## trans-Cinnamic acid

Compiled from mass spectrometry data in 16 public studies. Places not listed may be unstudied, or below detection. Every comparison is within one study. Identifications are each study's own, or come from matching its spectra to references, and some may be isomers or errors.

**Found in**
- uterine fluid (Bos taurus) [1 study]
- cultured cells (Candida albicans) [1 study]
- blood serum (Canis lupus familiaris) [1 study]
- root (Cynodon transvaalensis with Belonolaimus longicaudatus) [1 study]
- blood serum (Homo sapiens) [1 study]
- liver (Homo sapiens) [1 study]
- blood plasma (Homo sapiens) [1 study]
- kidney (Mus musculus) [1 study]
- feces (Mus musculus) [1 study]
- CD8+ T cells (Mus musculus) [1 study]
- brain (Rattus norvegicus) [1 study]
- flag leaf (Triticum aestivum) [1 study]
- endosperm (Zea mays) [1 study]
- stromatolite mat (microbial community) [1 study]
- dental plaque (microbial community with Homo sapiens) [1 study]
- feces (microbial community with Homo sapiens) [1 study]

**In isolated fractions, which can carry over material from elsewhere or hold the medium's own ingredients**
- cultured cells, ethyl acetate extract of culture broth (Escherichia coli) [1 study]

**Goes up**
- high-cellulose purified diet with 1.9% inulin vs low-fiber purified diet, both with anti-PD-1, in feces of female C57BL/6J mice bearing subcutaneous tumors: 2.4x (n=6)